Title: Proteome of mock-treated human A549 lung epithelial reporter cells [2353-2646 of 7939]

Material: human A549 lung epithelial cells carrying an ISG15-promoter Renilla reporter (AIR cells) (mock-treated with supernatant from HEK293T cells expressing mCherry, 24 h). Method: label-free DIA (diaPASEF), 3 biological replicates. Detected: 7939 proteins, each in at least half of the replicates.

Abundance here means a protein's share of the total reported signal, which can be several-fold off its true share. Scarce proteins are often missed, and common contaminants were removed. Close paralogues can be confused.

2353. IRGQ – Immunity-related GTPase family Q protein [Q8WZA9] — 88 ppm
2354. TOX4 – TOX high mobility group box family member 4 [O94842] — 88 ppm
2355. HSD17B8 – (3R)-3-hydroxyacyl-CoA dehydrogenase [Q92506] — 88 ppm
2356. PAWR – PRKC apoptosis WT1 regulator protein [Q96IZ0] — 88 ppm
2357. ARMCX3 – Armadillo repeat-containing X-linked protein 3 [Q9UH62] — 88 ppm
2358. DCTN1 – Dynactin subunit 1 [Q14203] — 88 ppm
2359. C5orf24 – UPF0461 protein C5orf24 [Q7Z6I8] — 88 ppm
2360. DNAJC11 – DnaJ homolog subfamily C member 11 [Q9NVH1] — 88 ppm
2361. HAT1 – Histone acetyltransferase type B catalytic subunit [O14929] — 88 ppm
2362. TOP2A – DNA topoisomerase 2-alpha [P11388] — 88 ppm
2363. SUPV3L1 – ATP-dependent RNA helicase SUPV3L1, mitochondrial [Q8IYB8] — 88 ppm
2364. STOML2 – Stomatin-like protein 2, mitochondrial [Q9UJZ1] — 88 ppm
2365. REXO2 – Oligoribonuclease, mitochondrial [Q9Y3B8] — 87 ppm
2366. MCAT – Malonyl-CoA-acyl carrier protein transacylase, mitochondrial [Q8IVS2] — 87 ppm
2367. CSTF2T – Cleavage stimulation factor subunit 2 tau variant [Q9H0L4] — 87 ppm
2368. CDK5RAP3 – CDK5 regulatory subunit-associated protein 3 [Q96JB5] — 87 ppm
2369. CDH17 – Cadherin-17 [Q12864] — 87 ppm
2370. ACOX1 – Peroxisomal acyl-coenzyme A oxidase 1 [Q15067] — 87 ppm
2371. STX3 – Syntaxin-3 [Q13277] — 87 ppm
2372. BAD – Bcl2-associated agonist of cell death [Q92934] — 87 ppm
2373. SNX27 – Sorting nexin-27 [Q96L92] — 87 ppm
2374. PDF – Peptide deformylase, mitochondrial [Q9HBH1] — 87 ppm
2375. MRPS27 – Small ribosomal subunit protein mS27 [Q92552] — 87 ppm
2376. UBAC2 – Ubiquitin-associated domain-containing protein 2 [Q8NBM4] — 87 ppm
2377. UBXN7 – UBX domain-containing protein 7 [O94888] — 87 ppm
2378. PRPSAP1 – Phosphoribosyl pyrophosphate synthase-associated protein 1 [Q14558] — 87 ppm
2379. KYAT3 – Kynurenine--oxoglutarate transaminase 3 [Q6YP21] — 87 ppm
2380. SERPINB9 – Serpin B9 [P50453] — 87 ppm
2381. NLRP2 – NACHT, LRR and PYD domains-containing protein 2 [Q9NX02] — 87 ppm
2382. CLPB – Mitochondrial disaggregase [Q9H078] — 87 ppm
2383. USP3 – Ubiquitin carboxyl-terminal hydrolase 3 [Q9Y6I4] — 87 ppm
2384. NARS2 – Asparaginyl-tRNA synthetase [Q96I59] — 87 ppm
2385. AK4 – Adenylate kinase 4, mitochondrial [P27144] — 87 ppm
2386. LARP1 – La-related protein 1 [Q6PKG0] — 87 ppm
2387. COX6B1 – Cytochrome c oxidase subunit 6B1 [P14854] — 87 ppm
2388. AAR2 – Protein AAR2 homolog [Q9Y312] — 87 ppm
2389. ARL1 – ADP-ribosylation factor-like protein 1 [P40616] — 87 ppm
2390. VPS26A – Vacuolar protein sorting-associated protein 26A [O75436] — 87 ppm
2391. SPAG9 – C-Jun-amino-terminal kinase-interacting protein 4 [O60271] — 87 ppm
2392. MAN2C1 – Alpha-mannosidase 2C1 [Q9NTJ4] — 87 ppm
2393. RDH11 – Retinol dehydrogenase 11 [Q8TC12] — 87 ppm
2394. YIPF6 – Protein YIPF6 [Q96EC8] — 87 ppm
2395. FAM114A2 – Protein FAM114A2 [Q9NRY5] — 87 ppm
2396. FXR1 – RNA-binding protein FXR1 [P51114] — 87 ppm
2397. GPR180 – Integral membrane protein GPR180 [Q86V85] — 87 ppm
2398. OGDH – 2-oxoglutarate dehydrogenase complex component E1 [Q02218] — 87 ppm
2399. KHK – Ketohexokinase [P50053] — 86 ppm
2400. PSMG4 – Proteasome assembly chaperone 4 [Q5JS54] — 86 ppm
2401. FBXO7 – F-box only protein 7 [Q9Y3I1] — 86 ppm
2402. KYAT1 – Kynurenine--oxoglutarate transaminase 1 [Q16773] — 86 ppm
2403. EML2 – Echinoderm microtubule-associated protein-like 2 [O95834] — 86 ppm
2404. DCTN4 – Dynactin subunit 4 [Q9UJW0] — 86 ppm
2405. RAP2C – Ras-related protein Rap-2c [Q9Y3L5] — 86 ppm
2406. ACADS – Short-chain specific acyl-CoA dehydrogenase, mitochondrial [P16219] — 86 ppm
2407. NMT1 – Glycylpeptide N-tetradecanoyltransferase 1 [P30419] — 86 ppm
2408. DHPS – Deoxyhypusine synthase [P49366] — 86 ppm
2409. EED – Polycomb protein EED [O75530] — 86 ppm
2410. SNRNP40 – U5 small nuclear ribonucleoprotein 40 kDa protein [Q96DI7] — 86 ppm
2411. AK1 – Adenylate kinase isoenzyme 1 [P00568] — 86 ppm
2412. STXBP2 – Syntaxin-binding protein 2 [Q15833] — 86 ppm
2413. ELP5 – Elongator complex protein 5 [Q8TE02] — 86 ppm
2414. SRA1 – Steroid receptor RNA activator 1 [Q9HD15] — 86 ppm
2415. NLE1 – Notchless protein homolog 1 [Q9NVX2] — 86 ppm
2416. MAGED2 – Melanoma-associated antigen D2 [Q9UNF1] — 86 ppm
2417. IVD – Isovaleryl-CoA dehydrogenase, mitochondrial [P26440] — 86 ppm
2418. RABL3 – Rab-like protein 3 [Q5HYI8] — 86 ppm
2419. SIRT3 – NAD-dependent protein deacetylase sirtuin-3, mitochondrial [Q9NTG7] — 86 ppm
2420. MPI – Mannose-6-phosphate isomerase [P34949] — 86 ppm
2421. ITGB1BP1 – Integrin beta-1-binding protein 1 [O14713] — 86 ppm
2422. ASPSCR1 – Tether containing UBX domain for GLUT4 [Q9BZE9] — 86 ppm
2423. CRYM – Ketimine reductase mu-crystallin [Q14894] — 86 ppm
2424. CHAMP1 – Chromosome alignment-maintaining phosphoprotein 1 [Q96JM3] — 86 ppm
2425. SDF4 – 45 kDa calcium-binding protein [Q9BRK5] — 86 ppm
2426. XPO7 – Exportin-7 [Q9UIA9] — 86 ppm
2427. FECH – Ferrochelatase, mitochondrial [P22830] — 86 ppm
2428. SNRPD3 – Small nuclear ribonucleoprotein Sm D3 [P62318] — 86 ppm
2429. PKN1 – Serine/threonine-protein kinase N1 [Q16512] — 85 ppm
2430. TCAF1 – TRPM8 channel-associated factor 1 [Q9Y4C2] — 85 ppm
2431. GTF2E2 – Transcription initiation factor IIE subunit beta [P29084] — 85 ppm
2432. CNPY3 – Protein canopy homolog 3 [Q9BT09] — 85 ppm
2433. GTF3C3 – General transcription factor 3C polypeptide 3 [Q9Y5Q9] — 85 ppm
2434. DNM1L – Dynamin-1-like protein [O00429] — 85 ppm
2435. THEM4 – Acyl-coenzyme A thioesterase THEM4 [Q5T1C6] — 85 ppm
2436. SDHC – Succinate dehydrogenase cytochrome b560 subunit, mitochondrial [Q99643] — 85 ppm
2437. BTD – Biotinidase [P43251] — 85 ppm
2438. NUP88 – Nuclear pore complex protein Nup88 [Q99567] — 85 ppm
2439. GEMIN5 – Gem-associated protein 5 [Q8TEQ6] — 85 ppm
2440. TIMM29 – Mitochondrial import inner membrane translocase subunit Tim29 [Q9BSF4] — 85 ppm
2441. HSPA14 – Heat shock 70 kDa protein 14 [Q0VDF9] — 85 ppm
2442. AP3B1 – AP-3 complex subunit beta-1 [O00203] — 85 ppm
2443. COQ6 – Ubiquinone biosynthesis monooxygenase COQ6, mitochondrial [Q9Y2Z9] — 85 ppm
2444. ACAT2 – Acetyl-CoA acetyltransferase, cytosolic [Q9BWD1] — 85 ppm
2445. POP4 – Ribonuclease P protein subunit p29 [O95707] — 85 ppm
2446. SLC25A20 – Mitochondrial carnitine/acylcarnitine carrier protein [O43772] — 85 ppm
2447. TXNDC9 – Thioredoxin domain-containing protein 9 [O14530] — 85 ppm
2448. EYA4 – Protein phosphatase EYA4 [O95677] — 85 ppm
2449. PAF1 – RNA polymerase II-associated factor 1 homolog [Q8N7H5] — 85 ppm
2450. WDR36 – WD repeat-containing protein 36 [Q8NI36] — 85 ppm
2451. GDAP1 – Ganglioside-induced differentiation-associated protein 1 [Q8TB36] — 85 ppm
2452. NDUFB3 – NADH dehydrogenase [ubiquinone] 1 beta subcomplex subunit 3 [O43676] — 85 ppm
2453. NPEPL1 – Probable aminopeptidase NPEPL1 [Q8NDH3] — 85 ppm
2454. DPP7 – Dipeptidyl peptidase 2 [Q9UHL4] — 85 ppm
2455. ATG9A – Autophagy-related protein 9A [Q7Z3C6] — 85 ppm
2456. MBD3 – Methyl-CpG-binding domain protein 3 [O95983] — 85 ppm
2457. TTC33 – Tetratricopeptide repeat protein 33 [Q6PID6] — 85 ppm
2458. STEEP1 – STING ER exit protein [Q9H5V9] — 84 ppm
2459. KIF22 – Kinesin-like protein KIF22 [Q14807] — 84 ppm
2460. DNAJC10 – DnaJ homolog subfamily C member 10 [Q8IXB1] — 84 ppm
2461. DDX52 – Probable ATP-dependent RNA helicase DDX52 [Q9Y2R4] — 84 ppm
2462. SQLE – Squalene monooxygenase [Q14534] — 84 ppm
2463. TADA3 – Transcriptional adapter 3 [O75528] — 84 ppm
2464. PPIF – Peptidyl-prolyl cis-trans isomerase F, mitochondrial [P30405] — 84 ppm
2465. TBC1D25 – TBC1 domain family member 25 [Q3MII6] — 84 ppm
2466. KLC1 – Kinesin light chain 1 [Q07866] — 84 ppm
2467. MRE11 – Double-strand break repair protein MRE11 [P49959] — 84 ppm
2468. SRSF10 – Serine/arginine-rich splicing factor 10 [O75494] — 84 ppm
2469. BIN3 – Bridging integrator 3 [Q9NQY0] — 84 ppm
2470. IFI35 – Interferon-induced 35 kDa protein [P80217] — 84 ppm
2471. RPP40 – Ribonuclease P protein subunit p40 [O75818] — 84 ppm
2472. NIT1 – Deaminated glutathione amidase [Q86X76] — 84 ppm
2473. PRPF18 – Pre-mRNA-splicing factor 18 [Q99633] — 84 ppm
2474. PTGES2 – Prostaglandin E synthase 2 [Q9H7Z7] — 84 ppm
2475. PITRM1 – Presequence protease, mitochondrial [Q5JRX3] — 84 ppm
2476. TSPYL1 – Testis-specific Y-encoded-like protein 1 [Q9H0U9] — 84 ppm
2477. ADK – Adenosine kinase [P55263] — 84 ppm
2478. CUL4A – Cullin-4A [Q13619] — 84 ppm
2479. RAB9A – Ras-related protein Rab-9A [P51151] — 83 ppm
2480. WDR82 – WD repeat-containing protein 82 [Q6UXN9] — 83 ppm
2481. WASL – Actin nucleation-promoting factor WASL [O00401] — 83 ppm
2482. STXBP1 – Syntaxin-binding protein 1 [P61764] — 83 ppm
2483. SH3PXD2B – SH3 and PX domain-containing protein 2B [A1X283] — 83 ppm
2484. OGT – UDP-N-acetylglucosamine--peptide N-acetylglucosaminyltransferase 110 kDa subunit [O15294] — 83 ppm
2485. MSMO1 – Methylsterol monooxygenase 1 [Q15800] — 83 ppm
2486. CACNA2D1 – Voltage-dependent calcium channel subunit alpha-2/delta-1 [P54289] — 83 ppm
2487. DCUN1D1 – DCN1-like protein 1 [Q96GG9] — 83 ppm
2488. ESF1 – ESF1 homolog [Q9H501] — 83 ppm
2489. EEF1E1 – Eukaryotic translation elongation factor 1 epsilon-1 [O43324] — 83 ppm
2490. TSPYL5 – Testis-specific Y-encoded-like protein 5 [Q86VY4] — 83 ppm
2491. NUDT2 – Bis(5'-nucleosyl)-tetraphosphatase [asymmetrical] [P50583] — 83 ppm
2492. BCL2L1 – Bcl-2-like protein 1 [Q07817] — 83 ppm
2493. POLD3 – DNA polymerase delta subunit 3 [Q15054] — 83 ppm
2494. ABCF3 – ATP-binding cassette sub-family F member 3 [Q9NUQ8] — 83 ppm
2495. CFL1 – Cofilin-1 [P23528] — 83 ppm
2496. SLC25A35 – Solute carrier family 25 member 35 [Q3KQZ1] — 83 ppm
2497. CRAT – Carnitine O-acetyltransferase [P43155] — 83 ppm
2498. MRPS14 – Small ribosomal subunit protein uS14m [O60783] — 83 ppm
2499. NOC3L – Nucleolar complex protein 3 homolog [Q8WTT2] — 83 ppm
2500. CTR9 – RNA polymerase-associated protein CTR9 homolog [Q6PD62] — 83 ppm
2501. TOE1 – Target of EGR1 protein 1 [Q96GM8] — 83 ppm
2502. TTC27 – Tetratricopeptide repeat protein 27 [Q6P3X3] — 83 ppm
2503. PDE12 – 2',5'-phosphodiesterase 12 [Q6L8Q7] — 83 ppm
2504. YBEY – Endoribonuclease YbeY [P58557] — 83 ppm
2505. Q6ZSR9 – Uncharacterized protein FLJ45252 — 83 ppm
2506. ARMC1 – Armadillo repeat-containing protein 1 [Q9NVT9] — 83 ppm
2507. PTPA – Serine/threonine-protein phosphatase 2A activator [Q15257] — 83 ppm
2508. SSH3 – Protein phosphatase Slingshot homolog 3 [Q8TE77] — 83 ppm
2509. CNN3 – Calponin-3 [Q15417] — 82 ppm
2510. PRPF40A – Pre-mRNA-processing factor 40 homolog A [O75400] — 82 ppm
2511. NXT1 – NTF2-related export protein 1 [Q9UKK6] — 82 ppm
2512. MFSD3 – Major facilitator superfamily domain-containing protein 3 [Q96ES6] — 82 ppm
2513. MET – Hepatocyte growth factor receptor [P08581] — 82 ppm
2514. ATP6V1D – V-type proton ATPase subunit D [Q9Y5K8] — 82 ppm
2515. TOM1L1 – TOM1-like protein 1 [O75674] — 82 ppm
2516. TPPP – Tubulin polymerization-promoting protein [O94811] — 82 ppm
2517. SLC25A19 – Mitochondrial thiamine pyrophosphate carrier [Q9HC21] — 82 ppm
2518. OCLN – Occludin [Q16625] — 82 ppm
2519. HDAC3 – Histone deacetylase 3 [O15379] — 82 ppm
2520. EXOC8 – Exocyst complex component 8 [Q8IYI6] — 82 ppm
2521. LARP4 – La-related protein 4 [Q71RC2] — 82 ppm
2522. EMC4 – ER membrane protein complex subunit 4 [Q5J8M3] — 82 ppm
2523. CHST14 – Carbohydrate sulfotransferase 14 [Q8NCH0] — 82 ppm
2524. FA2H – Fatty acid 2-hydroxylase [Q7L5A8] — 82 ppm
2525. BRD2 – Bromodomain-containing protein 2 [P25440] — 82 ppm
2526. TWF1 – Twinfilin-1 [Q12792] — 82 ppm
2527. CYP4F11 – Cytochrome P450 4F11 [Q9HBI6] — 82 ppm
2528. HEBP2 – Heme-binding protein 2 [Q9Y5Z4] — 82 ppm
2529. PYM1 – Partner of Y14 and mago [Q9BRP8] — 82 ppm
2530. APEH – Acylamino-acid-releasing enzyme [P13798] — 82 ppm
2531. ITGAV – Integrin alpha-V [P06756] — 82 ppm
2532. TEX10 – Testis-expressed protein 10 [Q9NXF1] — 82 ppm
2533. POLR2B – DNA-directed RNA polymerase II subunit RPB2 [P30876] — 82 ppm
2534. STK24 – Serine/threonine-protein kinase 24 [Q9Y6E0] — 82 ppm
2535. UBQLN1 – Ubiquilin-1 [Q9UMX0] — 82 ppm
2536. CASP7 – Caspase-7 [P55210] — 82 ppm
2537. ARGLU1 – Arginine and glutamate-rich protein 1 [Q9NWB6] — 82 ppm
2538. COLGALT1 – Procollagen galactosyltransferase 1 [Q8NBJ5] — 82 ppm
2539. LSS – Lanosterol synthase [P48449] — 82 ppm
2540. AKR1C1 – Aldo-keto reductase family 1 member C1 [Q04828] — 82 ppm
2541. NUP85 – Nuclear pore complex protein Nup85 [Q9BW27] — 81 ppm
2542. NOP9 – Nucleolar protein 9 [Q86U38] — 81 ppm
2543. RNF2 – E3 ubiquitin-protein ligase RING2 [Q99496] — 81 ppm
2544. RAB21 – Ras-related protein Rab-21 [Q9UL25] — 81 ppm
2545. GALNT7 – N-acetylgalactosaminyltransferase 7 [Q86SF2] — 81 ppm
2546. EPHA2 – Ephrin type-A receptor 2 [P29317] — 81 ppm
2547. MIPEP – Mitochondrial intermediate peptidase [Q99797] — 81 ppm
2548. TMTC3 – Protein O-mannosyl-transferase TMTC3 [Q6ZXV5] — 81 ppm
2549. DDX54 – ATP-dependent RNA helicase DDX54 [Q8TDD1] — 81 ppm
2550. FAF1 – FAS-associated factor 1 [Q9UNN5] — 81 ppm
2551. POGZ – Pogo transposable element with ZNF domain [Q7Z3K3] — 81 ppm
2552. GALNT2 – Polypeptide N-acetylgalactosaminyltransferase 2 [Q10471] — 81 ppm
2553. ANAPC7 – Anaphase-promoting complex subunit 7 [Q9UJX3] — 81 ppm
2554. ALDOC – Fructose-bisphosphate aldolase C [P09972] — 81 ppm
2555. LYAR – Cell growth-regulating nucleolar protein [Q9NX58] — 81 ppm
2556. APOL2 – Apolipoprotein L2 [Q9BQE5] — 81 ppm
2557. WDSUB1 – WD repeat, SAM and U-box domain-containing protein 1 [Q8N9V3] — 81 ppm
2558. CTDNEP1 – CTD nuclear envelope phosphatase 1 [O95476] — 81 ppm
2559. COMMD3 – COMM domain-containing protein 3 [Q9UBI1] — 81 ppm
2560. THG1L – Probable tRNA(His) guanylyltransferase [Q9NWX6] — 81 ppm
2561. CDC40 – Pre-mRNA-processing factor 17 [O60508] — 81 ppm
2562. RSL24D1 – Probable ribosome biogenesis protein RLP24 [Q9UHA3] — 81 ppm
2563. TOR4A – Torsin-4A [Q9NXH8] — 81 ppm
2564. HSDL2 – Hydroxysteroid dehydrogenase-like protein 2 [Q6YN16] — 81 ppm
2565. STRBP – Spermatid perinuclear RNA-binding protein [Q96SI9] — 81 ppm
2566. RPA2 – Replication protein A 32 kDa subunit [P15927] — 81 ppm
2567. DDX51 – ATP-dependent RNA helicase DDX51 [Q8N8A6] — 80 ppm
2568. THYN1 – Thymocyte nuclear protein 1 [Q9P016] — 80 ppm
2569. DHRS7B – Dehydrogenase/reductase SDR family member 7B [Q6IAN0] — 80 ppm
2570. FANCI – Fanconi anemia group I protein [Q9NVI1] — 80 ppm
2571. HMCES – Abasic site processing protein HMCES [Q96FZ2] — 80 ppm
2572. UTP15 – U3 small nucleolar RNA-associated protein 15 homolog [Q8TED0] — 80 ppm
2573. TMEM126A – Transmembrane protein 126A [Q9H061] — 80 ppm
2574. GDPGP1 – GDP-D-glucose phosphorylase 1 [Q6ZNW5] — 80 ppm
2575. RPS6KB1 – Ribosomal protein S6 kinase beta-1 [P23443] — 80 ppm
2576. NSUN5 – 28S rRNA (cytosine-C(5))-methyltransferase [Q96P11] — 80 ppm
2577. WASHC4 – WASH complex subunit 4 [Q2M389] — 80 ppm
2578. GNL2 – Nucleolar GTP-binding protein 2 [Q13823] — 80 ppm
2579. HINT1 – Adenosine 5'-monophosphoramidase HINT1 [P49773] — 80 ppm
2580. SLC35F6 – Solute carrier family 35 member F6 [Q8N357] — 80 ppm
2581. SNRPC – U1 small nuclear ribonucleoprotein C [P09234] — 80 ppm
2582. LYRM4 – LYR motif-containing protein 4 [Q9HD34] — 80 ppm
2583. LUC7L – Putative RNA-binding protein Luc7-like 1 [Q9NQ29] — 80 ppm
2584. LRPAP1 – Alpha-2-macroglobulin receptor-associated protein [P30533] — 80 ppm
2585. XPNPEP3 – Xaa-Pro aminopeptidase 3 [Q9NQH7] — 80 ppm
2586. SRR – Serine racemase [Q9GZT4] — 80 ppm
2587. SRPK2 – SRSF protein kinase 2 [P78362] — 80 ppm
2588. MCCC1 – Methylcrotonoyl-CoA carboxylase subunit alpha, mitochondrial [Q96RQ3] — 80 ppm
2589. ITGA6 – Integrin alpha-6 [P23229] — 80 ppm
2590. EIF2B5 – Translation initiation factor eIF2B subunit epsilon [Q13144] — 80 ppm
2591. BPGM – Bisphosphoglycerate mutase [P07738] — 80 ppm
2592. MYO15B – Unconventional myosin-XVB [Q96JP2] — 80 ppm
2593. GORASP2 – Golgi reassembly-stacking protein 2 [Q9H8Y8] — 80 ppm
2594. DNTTIP2 – Deoxynucleotidyltransferase terminal-interacting protein 2 [Q5QJE6] — 80 ppm
2595. SON – Protein SON [P18583] — 80 ppm
2596. NCBP3 – Nuclear cap-binding protein subunit 3 [Q53F19] — 80 ppm
2597. HIP1 – Huntingtin-interacting protein 1 [O00291] — 79 ppm
2598. FOXRED1 – FAD-dependent oxidoreductase domain-containing protein 1 [Q96CU9] — 79 ppm
2599. ISCU – Iron-sulfur cluster assembly enzyme ISCU [Q9H1K1] — 79 ppm
2600. PPP1R10 – Serine/threonine-protein phosphatase 1 regulatory subunit 10 [Q96QC0] — 79 ppm
2601. WDR11 – WD repeat-containing protein 11 [Q9BZH6] — 79 ppm
2602. MTA2 – Metastasis-associated protein MTA2 [O94776] — 79 ppm
2603. ISOC2 – Isochorismatase domain-containing protein 2 [Q96AB3] — 79 ppm
2604. NDUFV2 – NADH dehydrogenase [ubiquinone] flavoprotein 2, mitochondrial [P19404] — 79 ppm
2605. MFAP1 – Microfibrillar-associated protein 1 [P55081] — 79 ppm
2606. NXF1 – Nuclear RNA export factor 1 [Q9UBU9] — 79 ppm
2607. NTAQ1 – Protein N-terminal glutamine amidohydrolase [Q96HA8] — 79 ppm
2608. STRA6 – Receptor for retinol uptake STRA6 [Q9BX79] — 79 ppm
2609. PATL1 – Protein PAT1 homolog 1 [Q86TB9] — 79 ppm
2610. NECTIN2 – Nectin-2 [Q92692] — 79 ppm
2611. PGP – Glycerol-3-phosphate phosphatase [A6NDG6] — 79 ppm
2612. DHX36 – ATP-dependent DNA/RNA helicase DHX36 [Q9H2U1] — 79 ppm
2613. TMEM30A – Cell cycle control protein 50A [Q9NV96] — 79 ppm
2614. ICMT – Protein-S-isoprenylcysteine O-methyltransferase [O60725] — 79 ppm
2615. CPNE2 – Copine-2 [Q96FN4] — 79 ppm
2616. PANK3 – Pantothenate kinase 3 [Q9H999] — 79 ppm
2617. TAB1 – TGF-beta-activated kinase 1 and MAP3K7-binding protein 1 [Q15750] — 79 ppm
2618. MKS1 – Tectonic-like complex member MKS1 [Q9NXB0] — 79 ppm
2619. AURKA – Aurora kinase A [O14965] — 79 ppm
2620. PURA – Transcriptional activator protein Pur-alpha [Q00577] — 79 ppm
2621. MTARC2 – Mitochondrial amidoxime reducing component 2 [Q969Z3] — 79 ppm
2622. CDC16 – Cell division cycle protein 16 homolog [Q13042] — 79 ppm
2623. BCAT2 – Branched-chain-amino-acid aminotransferase, mitochondrial [O15382] — 79 ppm
2624. PTER – N-acetyltaurine hydrolase [Q96BW5] — 79 ppm
2625. QTRT1 – Queuine tRNA-ribosyltransferase catalytic subunit 1 [Q9BXR0] — 79 ppm
2626. TRMT10C – tRNA methyltransferase 10 homolog C [Q7L0Y3] — 79 ppm
2627. VAPB – Vesicle-associated membrane protein-associated protein B/C [O95292] — 79 ppm
2628. ERP44 – Endoplasmic reticulum resident protein 44 [Q9BS26] — 79 ppm
2629. RNF20 – E3 ubiquitin-protein ligase BRE1A [Q5VTR2] — 79 ppm
2630. TES – Testin [Q9UGI8] — 79 ppm
2631. HARS2 – Histidine--tRNA ligase, mitochondrial [P49590] — 79 ppm
2632. GALNT1 – Polypeptide N-acetylgalactosaminyltransferase 1 [Q10472] — 79 ppm
2633. FDX1 – Adrenodoxin, mitochondrial [P10109] — 79 ppm
2634. RAB4A – Ras-related protein Rab-4A [P20338] — 78 ppm
2635. PLIN2 – Perilipin-2 [Q99541] — 78 ppm
2636. YLPM1 – YLP motif-containing protein 1 [P49750] — 78 ppm
2637. U2SURP – U2 snRNP-associated SURP motif-containing protein [O15042] — 78 ppm
2638. WDR13 – WD repeat-containing protein 13 [Q9H1Z4] — 78 ppm
2639. ZRANB2 – Zinc finger Ran-binding domain-containing protein 2 [O95218] — 78 ppm
2640. RNF130 – E3 ubiquitin-protein ligase RNF130 [Q86XS8] — 78 ppm
2641. ARHGAP26 – Rho GTPase-activating protein 26 [Q9UNA1] — 78 ppm
2642. DIAPH2 – Protein diaphanous homolog 2 [O60879] — 78 ppm
2643. MBIP – MAP3K12-binding inhibitory protein 1 [Q9NS73] — 78 ppm
2644. XPO5 – Exportin-5 [Q9HAV4] — 78 ppm
2645. TSR1 – Pre-rRNA-processing protein TSR1 homolog [Q2NL82] — 78 ppm
2646. CD109 – CD109 antigen [Q6YHK3] — 78 ppm